== TBC1D17, TBC1 domain family member 17 in Chlorocebus sabaeus [A0A0D9S436] ==

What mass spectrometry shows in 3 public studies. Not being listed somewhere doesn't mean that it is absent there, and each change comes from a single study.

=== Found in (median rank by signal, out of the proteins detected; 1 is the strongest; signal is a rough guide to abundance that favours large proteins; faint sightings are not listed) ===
Vero E6 cells  no. 2400 of 4000 (1 study)
Vero E6 cells (Chlorocebus sabaeus with Severe acute respiratory syndrome coronavirus 2)  no. 2700 of 4400 (1 study)
COS-7 cells  no. 4800 of 7900 (1 study)